Saccharomyces cerevisiae ADA histone acetyltransferase complex component 2 (AHC2) [P25649]

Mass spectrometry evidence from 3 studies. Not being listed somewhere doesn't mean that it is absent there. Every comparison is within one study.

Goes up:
Saccharomyces cerevisiae cells; 2 h recovery vs YPE growth, wild type: 2.5x (n=3)

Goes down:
wild-type Saccharomyces cerevisiae cells grown in SCD medium; tunicamycin (4 h) vs untreated, in rpn4 deletion cells: quantified only in rpn4 untreated (n=4)
Saccharomyces cerevisiae BY4741 cells; 2 h glycerol at 37°C vs glucose, wild type: 3.9x (n=4)